ANXA3 (Annexin A3), Homo sapiens [P12429] (entries 1 to 254 of 1017)

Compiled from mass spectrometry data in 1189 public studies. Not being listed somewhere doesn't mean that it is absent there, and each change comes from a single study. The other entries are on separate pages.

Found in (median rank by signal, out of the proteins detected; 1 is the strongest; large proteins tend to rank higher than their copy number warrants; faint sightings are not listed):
• low-density neutrophils; rank 26 of 3200 (1 study)
• EGI-1 cells; rank 40 of 5800 (1 study)
• neutrophils; rank 29 of 2900 (5 studies, 16 to 52)
• OE19 cells; rank 32 of 3200 (1 study)
• white blood cells; rank 29 of 2100 (2 studies, 25 to 33)
• blood neutrophils; rank 41 of 3500 (10 studies, middle half 29 to 51)
• placenta barrier model; rank 62 of 7000 (1 study)
• gingival crevicular fluid; rank 23 of 880 (1 study)
• anterior lens capsule; rank 58 of 5500 (1 study)
• organotypic epidermis; rank 70 of 6700 (1 study)
• H226 cells; rank 49 of 3100 (1 study)
• intestinal epithelial cell monolayers; rank 74 of 5500 (1 study)
• SW1990 cells; rank 84 of 7000 (1 study)
• hepatocyte-like cells; rank 58 of 3300 (1 study)
• luminal progenitor cells; rank 79 of 5800 (1 study)
• intestinal organoid monolayers (Homo sapiens with microbial community); rank 87 of 6300 (1 study)
• low-grade serous ovarian carcinoma cell lines; rank 83 of 5500 (1 study)
• vertebra; rank 88 of 5700 (1 study)
• hepatic progenitor cells; rank 69 of 3400 (1 study)
• uterine fluid; rank 60 of 2400 (1 study)
• pelvis; rank 91 of 5400 (1 study)
• enteroids; rank 100 of 6300 (1 study)
• stem cell-derived cardiomyocyte aggregates; rank 82 of 4000 (1 study)
• bronchial epithelial cells (Homo sapiens with Severe acute respiratory syndrome coronavirus 2); rank 99 of 5400 (1 study)
• Capan-2 cells; rank 69 of 2400 (3 studies, 61 to 77)
• gingival crevicular fluid (Homo sapiens with microbial community); rank 70 of 2500 (1 study)
• bronchial epithelial cells (Homo sapiens with Severe acute respiratory syndrome-related coronavirus); rank 100 of 5400 (1 study)
• OKF6/TERT1 cells; rank 91 of 4100 (1 study)
• AGS cells; rank 100 of 5300 (3 studies, 87 to 530)
• Panc 10.05 cells; rank 110 of 5500 (1 study)
• lung alveoli; rank 62 of 1700 (1 study)
• pancreatic tumor epithelium; rank 88 of 3200 (1 study)
• skin organoid epidermis; rank 140 of 7100 (1 study)
• keratinocytes; rank 100 of 4100 (6 studies, 46 to 830)
• KURAMOCHI cells; rank 120 of 5100 (1 study)
• ARPE-19 cells; rank 140 of 6600 (2 studies, 130 to 150)
• pancreatic cancer cell lines; rank 100 of 3500 (1 study)
• RPTEC/TERT1 cells; rank 100 of 3300 (2 studies, 98 to 110)
• H441 cells; rank 160 of 7600 (3 studies, 160 to 860)
• CFPAC-1 cells; rank 86 of 2200 (2 studies, 64 to 110)
• pancreatic duct-like organoids; rank 140 of 5200 (2 studies, 63 to 210)
• HPAC cells; rank 95 of 2400 (3 studies, 70 to 240)
• bronchial epithelial cells; rank 120 of 3700 (3 studies, 100 to 230)
• colon organoids; rank 120 of 3300 (3 studies, 66 to 630)
• limbal epithelial stem cells; rank 130 of 4100 (1 study)
• leukocytes; rank 60 of 880 (1 study)
• Caco-2 cells; rank 140 of 4500 (7 studies, 100 to 320)
• KM12L4a cells; rank 160 of 5600 (1 study)
• SW480 and SW620 cells; rank 130 of 3700 (1 study)
• H292 cells; rank 91 of 1700 (1 study)
• SQ20B cells; rank 130 of 3200 (1 study)
• peripheral blood AML blasts; rank 170 of 5500 (1 study)
• OE33 cells; rank 150 of 4600 (2 studies, 120 to 190)
• PL45 cells; rank 110 of 2500 (1 study)
• saliva (microbial community with Homo sapiens); rank 81 of 1200 (2 studies, 35 to 130)
• pelvis bone marrow; rank 170 of 5500 (1 study)
• Caco-2 cells (Homo sapiens with Severe acute respiratory syndrome coronavirus 2); rank 170 of 5100 (4 studies, 120 to 200)
• NCI-H292 cells; rank 110 of 2000 (1 study)
• prostate cancer organoids; rank 200 of 7100 (1 study)
• stem cell-derived islets; rank 160 of 4700 (1 study)
• amnion; rank 110 of 2100 (1 study)
• OECM-1 cells; rank 200 of 6700 (1 study)
• alveoli; rank 93 of 1400 (1 study)
• SKOV3-IP1 cells; rank 200 of 6300 (1 study)
• vertebra bone marrow; rank 190 of 5400 (1 study)
• vagina (microbial community with Homo sapiens); rank 58 of 520 (1 study)
• jejunal enteroids; rank 210 of 6700 (1 study)
• colon cancer cells; rank 200 of 6100 (1 study)
• HCT116 cells; rank 190 of 5300 (33 studies, middle half 150 to 360)
• DU145 cells; rank 210 of 6200 (2 studies, 140 to 280)
• PNT1A cells; rank 190 of 5300 (1 study)
• colorectal cancer organoids; rank 180 of 4600 (4 studies, 160 to 570)
• epithelium overlying fibroblastic foci; rank 140 of 2500 (1 study)
• trophoblast stem cells; rank 200 of 5200 (2 studies, 170 to 220)
• HPAF-II cells; rank 140 of 2700 (3 studies, 100 to 200)
• choroid plexus organoids; rank 220 of 6300 (1 study)
• pancreatic tumor; rank 210 of 5100 (4 studies, 180 to 570)
• ocular surface; rank 120 of 1600 (1 study)
• A549-hACE2 cells (Homo sapiens with Severe acute respiratory syndrome coronavirus 2); rank 250 of 6700 (1 study)
• SCC61 cells; rank 180 of 3300 (1 study)
• kidney stone; rank 63 of 400 (1 study)
• kidney tubular epithelial cells; rank 300 of 9200 (1 study)
• urothelial cells (Homo sapiens with BK polyomavirus); rank 280 of 7500 (1 study)
• RMG-1 cells; rank 160 of 2500 (1 study)
• HPDE cells; rank 160 of 2500 (1 study)
• HCC827 cells; rank 220 of 4500 (2 studies, 200 to 240)
• A549-hACE2 cells; rank 270 of 6700 (1 study)
• KM12C cells; rank 270 of 6800 (1 study)
• SW480 cells; rank 260 of 6500 (9 studies, middle half 180 to 320)
• SW620 cells; rank 240 of 5000 (6 studies, 130 to 360)
• HaCaT cells (Homo sapiens with Human alphaherpesvirus 1); rank 260 of 5800 (1 study)
• A549 cells (Homo sapiens with Influenza B virus); rank 250 of 5300 (1 study)
• thrombus; rank 150 of 1800 (2 studies, 83 to 210)
• SNU-C5 cells (Homo sapiens with Escherichia coli); rank 330 of 9100 (1 study)
• N/TERT keratinocytes; rank 240 of 4700 (1 study)
• trophectoderm-like cells; rank 330 of 8600 (1 study)
• KM12 cells; rank 260 of 5500 (2 studies, 180 to 350)
• bronchoalveolar lavage fluid; rank 150 of 1800 (5 studies, 95 to 200)
• Calu-3 cells (Homo sapiens with Severe acute respiratory syndrome coronavirus 2); rank 310 of 7400 (4 studies, 270 to 330)
• patient-derived tumoroids; rank 290 of 6600 (1 study)
• DLD-1 cells; rank 230 of 4200 (8 studies, middle half 180 to 340)
• mural thrombus; rank 150 of 1700 (1 study)
• pancreatic ductal adenocarcinoma xenograft (Homo sapiens with Mus musculus); rank 190 of 2800 (1 study)
• alveolar type 2 epithelial cells; rank 190 of 2600 (1 study)
• NIH:OVCAR-3 cells; rank 260 of 4900 (1 study)
• SNU-C5 cells; rank 330 of 8000 (1 study)
• upper respiratory tract swabs (Homo sapiens with Severe acute respiratory syndrome coronavirus 2); rank 130 of 1200 (1 study)
• skull; rank 240 of 4200 (2 studies, 100 to 380)
• urothelial cells; rank 330 of 7500 (1 study)
• trigeminal ganglion; rank 180 of 2300 (1 study)
• liver metastasis; rank 320 of 7000 (1 study)
• ABC-1 cells; rank 220 of 3300 (1 study)
• lung adenocarcinoma cells; rank 290 of 5600 (3 studies, 200 to 310)
• vertebral bone marrow; rank 110 of 760 (1 study)
• semen; rank 140 of 1300 (2 studies, 130 to 140)
• A549 cells (Homo sapiens with Severe acute respiratory syndrome coronavirus 2); rank 250 of 4100 (4 studies, 210 to 700)
• JHOC-5 cells; rank 330 of 6900 (2 studies, 250 to 410)
• low-grade serous ovarian cancer cells; rank 230 of 3400 (1 study)
• SCaBER cells; rank 290 of 5400 (1 study)
• thyroid; rank 180 of 1900 (3 studies, 140 to 230)
• thyroid gland; rank 250 of 4000 (3 studies, 150 to 380)
• lung; rank 220 of 3100 (11 studies, middle half 150 to 390)
• wound fluid; rank 110 of 750 (1 study)
• blood outgrowth endothelial cells; rank 370 of 8300 (1 study)
• SiHa cells (Homo sapiens with Human papillomavirus type 16); rank 260 of 3900 (1 study)
• EBC-1 cells; rank 290 of 5000 (2 studies, 100 to 480)
• dental plaque (microbial community with Homo sapiens); rank 210 of 2500 (1 study)
• endometrial organoids; rank 140 of 1100 (1 study)
• thoracic aorta; rank 350 of 6800 (1 study)
• KM12SM cells; rank 350 of 6700 (1 study)
• epidermis; rank 180 of 1900 (3 studies, 170 to 960)
• HGEK-16 gingival keratinocytes (Homo sapiens with Aggregatibacter actinomycetemcomitans); rank 250 of 3300 (1 study)
• SK-OV-3 cells; rank 270 of 3900 (5 studies, 120 to 640)
• sputum; rank 160 of 1400 (4 studies, 43 to 440)
• honeycomb cyst airway; rank 260 of 3500 (1 study)
• RERF-LC-KJ cells; rank 250 of 3300 (1 study)
• LS1034 cells; rank 390 of 7900 (1 study)
• IGROV1 cells; rank 320 of 5200 (1 study)
• SKM-1 cells; rank 350 of 6000 (1 study)
• lymph node; rank 200 of 2000 (1 study)
• esophageal epithelium; rank 230 of 2500 (1 study)
• breast lobules; rank 140 of 900 (1 study)
• A1847 cells; rank 300 of 4400 (1 study)
• SU.86.86 cells; rank 410 of 7900 (1 study)
• HBEC3-KT cells; rank 310 of 4600 (1 study)
• NCI-H1975 cells; rank 340 of 5500 (2 studies, 270 to 410)
• surgical drain fluid; rank 190 of 1700 (1 study)
• HCT-15 cells; rank 350 of 5900 (2 studies, 330 to 380)
• chorionic villi; rank 160 of 1100 (2 studies, 150 to 160)
• ovarian clear cell carcinoma cells; rank 360 of 6100 (1 study)
• HT-29 cells; rank 400 of 7100 (6 studies, 190 to 2200)
• colorectal adenoma; rank 340 of 5200 (2 studies, 280 to 410)
• ChiPS4 cells; rank 300 of 3900 (1 study)
• CaOV3 cells; rank 340 of 5000 (1 study)
• PEO1 cells; rank 380 of 6300 (1 study)
• BT-474 cells; rank 370 of 5800 (4 studies, 110 to 1000)
• H4 neuroglioma cells; rank 290 of 3500 (1 study)
• infrarenal aorta; rank 240 of 2300 (1 study)
• tear fluid and conjunctival cells; rank 160 of 1100 (1 study)
• tear fluid; rank 230 of 2100 (8 studies, middle half 170 to 280)
• coronary artery endothelial cells; rank 310 of 3900 (4 studies, 160 to 460)
• cervix; rank 110 of 460 (1 study)
• head and neck squamous cell carcinoma tumor; rank 480 of 9200 (1 study)
• HGEK-16 gingival keratinocytes (Homo sapiens with Aggregatibacter aphrophilus with Aggregatibacter actinomycetemcomitans); rank 290 of 3300 (1 study)
• Ishikawa cells; rank 370 of 5400 (2 studies, 200 to 540)
• HGEK-16 gingival keratinocytes (Homo sapiens with Aggregatibacter aphrophilus); rank 290 of 3300 (1 study)
• colorectal tumor; rank 330 of 4000 (5 studies, 200 to 790)
• sperm; rank 260 of 2600 (9 studies, middle half 250 to 390)
• endothelial cells; rank 270 of 2700 (2 studies, 140 to 400)
• pancreatic stellate cells; rank 340 of 4200 (1 study)
• Huh7 cells; rank 440 of 7000 (12 studies, middle half 320 to 1800)
• mammary epithelial and breast cancer cell lines; rank 350 of 4300 (1 study)
• seminal plasma; rank 110 of 460 (2 studies, 92 to 140)
• intestine; rank 270 of 2600 (1 study)
• bronchoalveolar lavage fluid (Homo sapiens with Severe acute respiratory syndrome coronavirus 2); rank 140 of 720 (1 study)
• peripheral blood leukemia cells; rank 410 of 5600 (3 studies, 280 to 2300)
• A-498 cells; rank 400 of 5300 (2 studies, 310 to 490)
• olfactory mucosa; rank 320 of 3300 (1 study)
• dermal lymphatic endothelial cells; rank 380 of 4600 (1 study)
• HUVEC; rank 440 of 6000 (7 studies, 270 to 1700)
• OVSAHO cells; rank 400 of 5000 (1 study)
• esophagus; rank 330 of 3400 (5 studies, 200 to 680)
• cardiac endothelial cells; rank 520 of 8400 (1 study)
• metastatic pancreatic ductal adenocarcinoma tumor; rank 480 of 7000 (1 study)
• MDA-MB-231 cells; rank 370 of 4100 (38 studies, middle half 260 to 450)
• brain microvascular endothelial cells; rank 400 of 4900 (5 studies, 380 to 1200)
• MCF7 and T47D cells; rank 500 of 7400 (1 study)
• urothelial tumor cells; rank 350 of 3700 (1 study)
• MSTO-211H spheroids; rank 110 of 360 (1 study)
• skin dermal-epidermal junction; rank 180 of 920 (1 study)
• small airway; rank 300 of 2600 (1 study)
• HGEK-16 gingival keratinocytes; rank 330 of 3100 (1 study)
• lung airway cells; rank 230 of 1500 (1 study)
• Calu-3 cells; rank 520 of 7400 (2 studies, 250 to 780)
• iPSC-derived cardiomyocytes; rank 410 of 4600 (8 studies, middle half 200 to 560)
• MCF10A cells; rank 350 of 3400 (11 studies, middle half 250 to 540)
• Hs 766T cells; rank 300 of 2400 (2 studies, 220 to 380)
• podocytes; rank 320 of 2700 (2 studies, 300 to 330)
• aortic endothelial cells; rank 480 of 6100 (2 studies, 210 to 740)
• drain fluid; rank 240 of 1500 (1 study)
• nasal epithelium ALI culture; rank 410 of 4300 (1 study)
• intrahepatic cholangiocarcinoma cell lines; rank 320 of 2700 (1 study)
• SCC13 cells; rank 420 of 4400 (1 study)
• lung tumor; rank 430 of 4700 (5 studies, 310 to 830)
• A549 cells (Homo sapiens with Human adenovirus C serotype 5); rank 470 of 5600 (1 study)
• meningioma; rank 210 of 1100 (3 studies, 150 to 230)
• rectal cancer; rank 400 of 4000 (1 study)
• T24 cells; rank 420 of 4400 (4 studies, 330 to 460)
• GP2d cells; rank 520 of 6200 (1 study)
• MDA-MB-468 cells; rank 490 of 5600 (5 studies, 260 to 850)
• UMRC-2 cells; rank 320 of 2400 (1 study)
• A549 cells; rank 520 of 6200 (33 studies, middle half 380 to 630)
• maternal-fetal contact region; rank 230 of 1200 (1 study)
• nasal epithelium ALI culture (Homo sapiens with Severe acute respiratory syndrome coronavirus 2); rank 440 of 4300 (1 study)
• ACH-3P cells; rank 340 of 2600 (1 study)
• HUVEC-CS cells; rank 530 of 5900 (1 study)
• prostate; rank 340 of 2500 (5 studies, 160 to 430)
• MDA-MB-231-LM2 cells; rank 520 of 5600 (1 study)
• induced hepatocytes; rank 530 of 5900 (1 study)
• iPSC-derived cardioids; rank 470 of 4600 (1 study)
• tumor interstitial fluid; rank 260 of 1400 (2 studies, 100 to 410)
• ovarian carcinoma; rank 470 of 4400 (1 study)
• ECRF24 cells; rank 410 of 3300 (1 study)
• internal thoracic artery endothelial cells; rank 390 of 3000 (1 study)
• nasal mucosa; rank 350 of 2400 (2 studies, 210 to 490)
• JSQ-3 cells; rank 410 of 3300 (1 study)
• A549 cells (Homo sapiens with Influenza A virus); rank 600 of 7100 (4 studies, 430 to 1200)
• metastatic tumor; rank 330 of 2100 (1 study)
• iPSC-derived myoblasts; rank 540 of 5700 (1 study)
• ovarian tumor; rank 620 of 7300 (3 studies, 570 to 680)
• LS180 cells; rank 760 of 11000 (1 study)
• right ventricle myocardium; rank 370 of 2600 (1 study)
• OVCAR-3 cells; rank 640 of 7300 (3 studies, 420 to 2000)
• A549 cells (Homo sapiens with Simian adenovirus Y25 with Severe acute respiratory syndrome coronavirus 2); rank 600 of 6400 (1 study)
• A431 cells; rank 590 of 6200 (4 studies, 170 to 1700)
• umbilical vein endothelial cells; rank 480 of 4100 (6 studies, 380 to 950)
• dermal microvascular endothelial cells; rank 620 of 6700 (2 studies, 390 to 850)
• vestibular schwannoma; rank 180 of 530 (1 study)
• triple-negative breast cancer cells; rank 360 of 2300 (1 study)
• MFM223 and MDA-MB-231 cells; rank 630 of 6900 (1 study)
• exocrine pancreas parenchyma; rank 380 of 2500 (1 study)
• exocrine pancreas; rank 580 of 5800 (2 studies, 410 to 760)
• buccal epithelial cells; rank 160 of 440 (1 study)
• endothelial colony forming cells; rank 700 of 8300 (1 study)
• breast; rank 370 of 2300 (6 studies, 280 to 560)
• PC-3 cells; rank 590 of 5800 (10 studies, middle half 420 to 900)
• transplanted colon organoids; rank 530 of 4700 (1 study)
• mitral valve; rank 420 of 3000 (1 study)
• embryoid bodies; rank 660 of 7200 (1 study)
• SNU-387 cells; rank 620 of 6300 (2 studies, 380 to 860)
• SW48 cells; rank 460 of 3400 (1 study)
• ACHN cells; rank 460 of 3400 (1 study)
• tumor; rank 620 of 6200 (1 study)
• lung endothelial cells; rank 730 of 8500 (1 study)